**Serum extracellular vesicle proteins in prevalent tuberculosis compared with disease-free controls**

Vesicle preparations from the serum of South African adults with tuberculosis diagnosed around enrolment were compared with those from cohort members who did not develop tuberculosis over 15 months. Vesicles were precipitated with a polymer reagent and digested in gel. They were measured by label-free data-independent acquisition.

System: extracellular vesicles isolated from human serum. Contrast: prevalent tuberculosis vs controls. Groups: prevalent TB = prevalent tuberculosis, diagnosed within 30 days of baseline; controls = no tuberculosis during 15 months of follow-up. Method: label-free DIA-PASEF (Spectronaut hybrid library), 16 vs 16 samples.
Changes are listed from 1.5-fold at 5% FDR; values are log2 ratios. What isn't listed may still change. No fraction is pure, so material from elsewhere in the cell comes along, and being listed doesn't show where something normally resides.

Of 398 proteins compared, 10 were higher and 7 lower in “prevalent TB” than in “controls”.

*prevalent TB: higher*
Gene,Description,Log2 ratio,Replicates agreeing,q
CRP,C-reactive protein,+2.4,13/16,0.04
PZP,Pregnancy zone protein,+1.1,15/16,0.04
IGLV6-57,Immunoglobulin lambda variable 6-57,+1.0,14/16,0.04
IGLV2-33,Probable non-functional immunoglobulin lambda variable 2-33,+1.0,13/16,0.04
FGB,Fibrinogen beta chain,+0.8,16/16,0.04
FCGR3B,Low affinity immunoglobulin gamma Fc region receptor III-B,+0.8,12/15,0.04
IGKV1-16,Immunoglobulin kappa variable 1-16,+0.8,14/16,0.05
LBP,Lipopolysaccharide-binding protein,+0.8,14/16,0.04
CFHR3,Complement factor H-related protein 3,+0.6,13/16,0.04
IGHV2-26,Immunoglobulin heavy variable 2-26,+0.6,14/16,0.04

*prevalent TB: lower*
Symbol,Protein,Log2 ratio,Replicates agreeing,q
GPLD1,Phosphatidylinositol-glycan-specific phospholipase D,-0.8,13/16,0.04
PTPRJ,Receptor-type tyrosine-protein phosphatase eta,-0.7,12/14,0.04
AFM,Afamin,-0.7,13/16,0.04
RBP4,Retinol-binding protein 4,-0.6,12/16,0.04
LUM,Lumican,-0.6,15/16,0.04
APOD,Apolipoprotein D,-0.6,15/16,0.04
ATRN,Attractin,-0.6,14/16,0.04

C-reactive protein rises most, alongside lipopolysaccharide-binding protein and fibrinogen beta. Retinol-binding protein 4, afamin and apolipoprotein D fall; retinol-binding protein 4 and afamin are negative acute-phase proteins. Soluble serum proteins co-precipitate with the vesicles, so the pattern largely mirrors systemic inflammation.